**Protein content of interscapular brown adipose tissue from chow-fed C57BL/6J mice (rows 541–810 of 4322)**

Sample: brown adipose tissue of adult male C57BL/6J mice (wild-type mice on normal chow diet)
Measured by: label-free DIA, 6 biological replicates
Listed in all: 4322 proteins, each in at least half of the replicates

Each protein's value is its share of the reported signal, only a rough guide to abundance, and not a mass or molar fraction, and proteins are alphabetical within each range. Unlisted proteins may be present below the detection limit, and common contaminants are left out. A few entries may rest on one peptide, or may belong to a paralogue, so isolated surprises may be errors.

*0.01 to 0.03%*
symbol,accession,protein_name
Aacs,Q9D2R0,Acetoacetyl-CoA synthetase
Abcb8,Q9CXJ4,Mitochondrial potassium channel ATP-binding subunit
Abhd5,Q9DBL9,1-acylglycerol-3-phosphate O-acyltransferase ABHD5
Acad11,Q80XL6,Acyl-CoA dehydrogenase family member 11
Aco1,P28271,Cytoplasmic aconitate hydratase
Acot11,Q8VHQ9,Acyl-coenzyme A thioesterase 11
Acot9,Q9R0X4,"Acyl-coenzyme A thioesterase 9, mitochondrial"
Acox1,Q9R0H0,Peroxisomal acyl-coenzyme A oxidase 1
Acsf2,Q8VCW8,"Medium-chain acyl-CoA ligase ACSF2, mitochondrial"
Acsf3,Q3URE1,"Malonate--CoA ligase ACSF3, mitochondrial"
Acsl6,Q91WC3,Long-chain-fatty-acid--CoA ligase 6
Acsm3,Q3UNX5,"Acyl-coenzyme A synthetase ACSM3, mitochondrial"
Acss1,Q99NB1,"Acetyl-coenzyme A synthetase 2-like, mitochondrial"
Actr3,Q99JY9,Actin-related protein 3
Acyp2,P56375,Acylphosphatase-2
Adh5,P28474,Alcohol dehydrogenase class-3
Adk,P55264,Adenosine kinase
Ahcy,P50247,Adenosylhomocysteinase
Aifm2,Q8BUE4,Ferroptosis suppressor protein 1
Alad,P10518,Delta-aminolevulinic acid dehydratase
Aldh1l1,Q8R0Y6,Cytosolic 10-formyltetrahydrofolate dehydrogenase
Aldh4a1,Q8CHT0,"Delta-1-pyrroline-5-carboxylate dehydrogenase, mitochondrial"
Aldh5a1,Q8BWF0,"Succinate-semialdehyde dehydrogenase, mitochondrial"
Apoe,P08226,Apolipoprotein E
Arl8b,Q9CQW2,ADP-ribosylation factor-like protein 8B
Arpc3,Q9JM76,Actin-related protein 2/3 complex subunit 3
Arpc4,P59999,Actin-related protein 2/3 complex subunit 4
Arpc5,Q9CPW4,Actin-related protein 2/3 complex subunit 5
Atl3,Q91YH5,Atlastin-3
Atp1a1,Q8VDN2,Sodium/potassium-transporting ATPase subunit alpha-1
Atp1b3,P97370,Sodium/potassium-transporting ATPase subunit beta-3
Atp5pf,P97450,"ATP synthase peripheral stalk subunit F6, mitochondrial"
Atp6v1a,P50516,V-type proton ATPase catalytic subunit A
Atpaf2,Q91YY4,ATP synthase mitochondrial F1 complex assembly factor 2
Blvrb,Q923D2,Flavin reductase (NADPH)
Bpgm,P15327,Bisphosphoglycerate mutase
Bphl,Q8R164,Serine hydrolase BPHL
Bpnt1,Q9Z0S1,"3'(2'),5'-bisphosphate nucleotidase 1"
C3,P01027,Complement C3
Ca1,P13634,Carbonic anhydrase 1
Ca4,Q64444,Carbonic anhydrase 4
Calm1/Calm2/Calm3,P0DP26,Calmodulin-1
Calu,O35887,Calumenin
Canx,P35564,Calnexin
Capn2,O08529,Calpain-2 catalytic subunit
Cav2,Q9WVC3,Caveolin-2
Cbr4,Q91VT4,3-oxoacyl-[acyl-carrier-protein] reductase
Cct2,P80314,T-complex protein 1 subunit beta
Cct3,P80318,T-complex protein 1 subunit gamma
Cct4,P80315,T-complex protein 1 subunit delta
Cct6a,P80317,T-complex protein 1 subunit zeta
Cct7,P80313,T-complex protein 1 subunit eta
Cct8,P42932,T-complex protein 1 subunit theta
Chchd4,Q8VEA4,Mitochondrial intermembrane space import and assembly protein 40
Clic4,Q9QYB1,Chloride intracellular channel protein 4
Cndp2,Q9D1A2,Cytosolic non-specific dipeptidase
Coasy,Q9DBL7,Bifunctional coenzyme A synthase
Col15a1,O35206,Collagen alpha-1(XV) chain
Comt,O88587,Catechol O-methyltransferase
Coro1b,Q9WUM3,Coronin-1B
Cox5a,P12787,"Cytochrome c oxidase subunit 5A, mitochondrial"
Csrp1,P97315,Cysteine and glycine-rich protein 1
Cstb,Q62426,Cystatin-B
Ctsz,Q9WUU7,Cathepsin Z
Dars1,Q922B2,"Aspartate--tRNA ligase, cytoplasmic"
Ddhd2,Q80Y98,Triacylglycerol hydrolase DDHD2
Ddx39b,Q9Z1N5,Spliceosome RNA helicase Ddx39b
Ddx3x,Q62167,ATP-dependent RNA helicase DDX3X
Ddx6,P54823,Probable ATP-dependent RNA helicase DDX6
Dnpep,Q9Z2W0,Aspartyl aminopeptidase
Dpep1,P31428,Dipeptidase 1
Dstn,Q9R0P5,Destrin
Dync1h1,Q9JHU4,Cytoplasmic dynein 1 heavy chain 1
Echdc3,Q9D7J9,"Enoyl-CoA hydratase domain-containing protein 3, mitochondrial"
Ecsit,Q9QZH6,"Evolutionarily conserved signaling intermediate in Toll pathway, mitochondrial"
Eef1b,O70251,Elongation factor 1-beta
Eif2s1,Q6ZWX6,Eukaryotic translation initiation factor 2 subunit 1
Eif3j1/Eif3j2,Q3UGC7,Eukaryotic translation initiation factor 3 subunit J-A
Eif4h,Q9WUK2,Eukaryotic translation initiation factor 4H
Epb41l2,O70318,Band 4.1-like protein 2
Ethe1,Q9DCM0,"Persulfide dioxygenase ETHE1, mitochondrial"
F13a1,Q8BH61,Coagulation factor XIII A chain
Fah,P35505,Fumarylacetoacetase
Fahd1,Q8R0F8,"Oxaloacetate tautomerase FAHD1, mitochondrial"
Fam210a,Q8BGY7,Protein FAM210A
Fdx1,P46656,"Adrenodoxin, mitochondrial"
Fetub,Q9QXC1,Fetuin-B
Fkbp3,Q62446,Peptidyl-prolyl cis-trans isomerase FKBP3
Flna,Q8BTM8,Filamin-A
Flnc,Q8VHX6,Filamin-C
Gars1,Q9CZD3,Glycine--tRNA ligase
Gdi1,P50396,Rab GDP dissociation inhibitor alpha
Ghitm,Q91VC9,Growth hormone-inducible transmembrane protein
Glo1,Q9CPU0,Lactoylglutathione lyase
Glod4,Q9CPV4,Glyoxalase domain-containing protein 4
Gpt,Q8QZR5,Alanine aminotransferase 1
Gstk1,Q9DCM2,Glutathione S-transferase kappa 1
Gstm2,P15626,Glutathione S-transferase Mu 2
Gstm5,P48774,Glutathione S-transferase Mu 5
Gstt2,Q61133,Glutathione S-transferase theta-2
Gyg1,Q9R062,Glycogenin-1
Hdgf,P51859,Hepatoma-derived growth factor
Hdhd2,Q3UGR5,Haloacid dehalogenase-like hydrolase domain-containing protein 2
Hnrnpa1,P49312,Heterogeneous nuclear ribonucleoprotein A1
Hnrnpab,Q99020,Heterogeneous nuclear ribonucleoprotein A/B
Hsd17b12,O70503,Very-long-chain 3-oxoacyl-CoA reductase
Hsd17b4,P51660,Peroxisomal multifunctional enzyme type 2
Hspa12b,Q9CZJ2,Heat shock 70 kDa protein 12B
Hspb6,Q5EBG6,Heat shock protein beta-6
Hyou1,Q9JKR6,Hypoxia up-regulated protein 1
Ighg1,P01868,Ig gamma-1 chain C region secreted form
Isca2,Q9DCB8,"Iron-sulfur cluster assembly 2 homolog, mitochondrial"
Isoc1,Q91V64,Isochorismatase domain-containing protein 1
Itgb1,P09055,Integrin beta-1
Kars1,Q99MN1,Lysine--tRNA ligase
Klhdc7a,A2APT9,Kelch domain-containing protein 7A
L3hypdh,Q9CXA2,Trans-L-3-hydroxyproline dehydratase
Lama2,Q60675,Laminin subunit alpha-2
Lamb2,Q61292,Laminin subunit beta-2
Lap3,Q9CPY7,Cytosol aminopeptidase
Lcp1,Q61233,Plastin-2
Ldb3,Q9JKS4,LIM domain-binding protein 3
Ldhd,Q7TNG8,"Probable D-lactate dehydrogenase, mitochondrial"
Lmnb1,P14733,Lamin-B1
Lpin1,Q91ZP3,Phosphatidate phosphatase LPIN1
Mb,P04247,Myoglobin
Mbp,P04370,Myelin basic protein
Mcam,Q8R2Y2,Cell surface glycoprotein MUC18
Mcee,Q9D1I5,"Methylmalonyl-CoA epimerase, mitochondrial"
Mlycd,Q99J39,"Malonyl-CoA decarboxylase, mitochondrial"
Mpdu1,Q9R0Q9,Mannose-P-dolichol utilization defect 1 protein
Mpz,P27573,Myelin protein P0
Mrpl45,Q9D0Q7,Large ribosomal subunit protein mL45
Mrps30,Q9D0G0,Large ribosomal subunit protein mL65
Msra,Q9D6Y7,Mitochondrial peptide methionine sulfoxide reductase
Mtnd4,P03911,NADH-ubiquinone oxidoreductase chain 4
Mtx1,P47802,Metaxin-1
Myl9,Q9CQ19,Myosin regulatory light polypeptide 9
Myom1,Q62234,Myomesin-1
Naa15,Q80UM3,"N-alpha-acetyltransferase 15, NatA auxiliary subunit"
Naxd,Q9CZ42,ATP-dependent (S)-NAD(P)H-hydrate dehydratase
Ndufa11,Q9D8B4,NADH dehydrogenase [ubiquinone] 1 alpha subcomplex subunit 11
Ndufa2,Q9CQ75,NADH dehydrogenase [ubiquinone] 1 alpha subcomplex subunit 2
Ndufa6,Q9CQZ5,NADH dehydrogenase [ubiquinone] 1 alpha subcomplex subunit 6
Ndufb10,Q9DCS9,NADH dehydrogenase [ubiquinone] 1 beta subcomplex subunit 10
Nit2,Q9JHW2,Omega-amidase NIT2
Nqo2,Q9JI75,Ribosyldihydronicotinamide dehydrogenase [quinone]
Ociad1,Q9CRD0,OCIA domain-containing protein 1
Ogn,Q62000,Mimecan
P4hb,P09103,Protein disulfide-isomerase
Pa2g4,P50580,Proliferation-associated protein 2G4
Pabpc1,P29341,Polyadenylate-binding protein 1
Pafah1b2,Q61206,Platelet-activating factor acetylhydrolase IB subunit alpha2
Pakap,O54931,PALM2-AKAP2 fusion protein
Palmd,Q9JHU2,Palmdelphin
Pcbd2,Q9CZL5,Pterin-4-alpha-carbinolamine dehydratase 2
Pcyox1,Q9CQF9,Prenylcysteine oxidase 1
Pdlim5,Q8CI51,PDZ and LIM domain protein 5
Pdxk,Q8K183,Pyridoxal kinase
Pgp,Q8CHP8,Glycerol-3-phosphate phosphatase
Plec,Q9QXS1,Plectin
Pnpla2,Q8BJ56,Patatin-like phospholipase domain-containing protein 2
Postn,Q62009,Periostin
Ppa2,Q91VM9,"Inorganic pyrophosphatase 2, mitochondrial"
Ppib,P24369,Peptidyl-prolyl cis-trans isomerase B
Ppp1ca,P62137,Serine/threonine-protein phosphatase PP1-alpha catalytic subunit
Ppp1r12a,Q9DBR7,Protein phosphatase 1 regulatory subunit 12A
Prkcsh,O08795,Glucosidase 2 subunit beta
Prxl2a,Q9CYH2,Peroxiredoxin-like 2A
Psma1,Q9R1P4,Proteasome subunit alpha type-1
Psma4,Q9R1P0,Proteasome subunit alpha type-4
Psma5,Q9Z2U1,Proteasome subunit alpha type-5
Psma6,Q9QUM9,Proteasome subunit alpha type-6
Psmb2,Q9R1P3,Proteasome subunit beta type-2
Psmb6,Q60692,Proteasome subunit beta type-6
Psmb7,P70195,Proteasome subunit beta type-7
Psmc1,P62192,26S proteasome regulatory subunit 4
Psmc4,P54775,26S proteasome regulatory subunit 6B
Psmc5,P62196,26S proteasome regulatory subunit 8
Psmd7,P26516,26S proteasome non-ATPase regulatory subunit 7
Ptges2,Q8BWM0,Prostaglandin E synthase 2
Ptgr3,Q8BGC4,Prostaglandin reductase-3
Ptpa,P58389,Serine/threonine-protein phosphatase 2A activator
Rab10,P61027,Ras-related protein Rab-10
Rab14,Q91V41,Ras-related protein Rab-14
Rab1a,P62821,Ras-related protein Rab-1A
Rab2a,P53994,Ras-related protein Rab-2A
Rab6a,P35279,Ras-related protein Rab-6A
Rac3/Rac1,P60764,Ras-related C3 botulinum toxin substrate 3
Ralb,Q9JIW9,Ras-related protein Ral-B
Rdx,P26043,Radixin
Rmdn3,Q3UJU9,Regulator of microtubule dynamics protein 3
Rnh1,Q91VI7,Ribonuclease inhibitor
Rock2,P70336,Rho-associated protein kinase 2
Rpl10a,P53026,Large ribosomal subunit protein uL1
Rpl10l/Rpl10,P86048,Large ribosomal subunit protein uL16-like
Rpl13a,P19253,Large ribosomal subunit protein uL13
Rpl15,Q9CZM2,Large ribosomal subunit protein eL15
Rpl23,P62830,Large ribosomal subunit protein uL14
Rpl24,Q8BP67,Large ribosomal subunit protein eL24
Rpl28,P41105,Large ribosomal subunit protein eL28
Rpl29,P47915,Large ribosomal subunit protein eL29
Rpl34,Q9D1R9,Large ribosomal subunit protein eL34
Rpl36,P47964,Large ribosomal subunit protein eL36
Rpl7a,P12970,Large ribosomal subunit protein eL8
Rplp0,P14869,Large ribosomal subunit protein uL10
Rpn1,Q91YQ5,Dolichyl-diphosphooligosaccharide--protein glycosyltransferase subunit 1
Rps15a,P62245,Small ribosomal subunit protein uS8
Rras,P10833,Ras-related protein R-Ras
Rras2,P62071,Ras-related protein R-Ras2
Sacm1l,Q9EP69,Phosphatidylinositol-3-phosphatase SAC1
Sars1,P26638,"Serine--tRNA ligase, cytoplasmic"
Sccpdh,Q8R127,Saccharopine dehydrogenase-like oxidoreductase
Sdhc,Q9CZB0,"Succinate dehydrogenase cytochrome b560 subunit, mitochondrial"
Sdhd,Q9CXV1,"Succinate dehydrogenase [ubiquinone] cytochrome b small subunit, mitochondrial"
Sdr39u1,Q5M8N4,Epimerase family protein SDR39U1
Sec61b,Q9CQS8,Protein transport protein Sec61 subunit beta
Serhl,Q9EPB5,Serine hydrolase-like protein
Serpinc1,P32261,Antithrombin-III
Serpinh1,P19324,Serpin H1
Sfxn1,Q99JR1,Sideroflexin-1
Sgta,Q8BJU0,Small glutamine-rich tetratricopeptide repeat-containing protein alpha
Slc1a5,P51912,Neutral amino acid transporter B(0)
Slc25a12,Q8BH59,"Electrogenic aspartate/glutamate antiporter SLC25A12, mitochondrial"
Slc25a22,Q9D6M3,Mitochondrial glutamate carrier 1
Slc25a51,Q5HZI9,Mitochondrial nicotinamide adenine dinucleotide transporter SLC25A51
Slc27a1,Q60714,Long-chain fatty acid transport protein 1
Sorbs1,Q62417,Sorbin and SH3 domain-containing protein 1
Spag9,Q58A65,C-Jun-amino-terminal kinase-interacting protein 4
Srm,Q64674,Spermidine synthase
Sub1,P11031,Activated RNA polymerase II transcriptional coactivator p15
Sumo2/Sumo3,P61957,Small ubiquitin-related modifier 2
Syne1,Q6ZWR6,Nesprin-1
Sypl1,O09117,Synaptophysin-like protein 1
Tcp1,P11983,T-complex protein 1 subunit alpha
Tecr,Q9CY27,Very-long-chain enoyl-CoA reductase
Tgm2,P21981,Protein-glutamine gamma-glutamyltransferase 2
Thrsp,Q62264,Thyroid hormone-inducible hepatic protein
Timm13,P62075,Mitochondrial import inner membrane translocase subunit Tim13
Timm50,Q9D880,Mitochondrial import inner membrane translocase subunit TIM50
Timm9,Q9WV98,Mitochondrial import inner membrane translocase subunit Tim9
Tln1,P26039,Talin-1
Tmed10,Q9D1D4,Transmembrane emp24 domain-containing protein 10
Tmed4,Q8R1V4,Transmembrane emp24 domain-containing protein 4
Tmed5,Q9CXE7,Transmembrane emp24 domain-containing protein 5
Tmed9,Q99KF1,Transmembrane emp24 domain-containing protein 9
Tmem109,Q3UBX0,Voltage-gated monoatomic cation channel TMEM109
Tmem65,Q4VAE3,Transmembrane protein 65
Tmlhe,Q91ZE0,"Trimethyllysine dioxygenase, mitochondrial"
Tnni1,Q9WUZ5,"Troponin I, slow skeletal muscle"
Tomm40,Q9QYA2,Mitochondrial import receptor subunit TOM40 homolog
Tomm70,Q9CZW5,Mitochondrial import receptor subunit TOM70
Tpm3,P21107,Tropomyosin alpha-3 chain
Tpt1,P63028,Translationally-controlled tumor protein
Trarg1,Q8C838,Trafficking regulator of GLUT4 1
Tspo,P50637,Translocator protein
Tst,P52196,Thiosulfate sulfurtransferase
Ttc38,A3KMP2,Tetratricopeptide repeat protein 38
Tuba8,Q9JJZ2,Tubulin alpha-8 chain
Tubb5,P99024,Tubulin beta-5 chain
Uba1,Q02053,Ubiquitin-like modifier-activating enzyme 1
Ube2m,P61082,NEDD8-conjugating enzyme Ubc12
Ube2n,P61089,Ubiquitin-conjugating enzyme E2 N
Ube2v1,Q9CZY3,Ubiquitin-conjugating enzyme E2 variant 1
Uck1,P52623,Uridine-cytidine kinase 1
Usp14,Q9JMA1,Ubiquitin carboxyl-terminal hydrolase 14
Usp5,P56399,Ubiquitin carboxyl-terminal hydrolase 5
Vapa,Q9WV55,Vesicle-associated membrane protein-associated protein A
Vtn,P29788,Vitronectin
Xdh,Q00519,Xanthine dehydrogenase/oxidase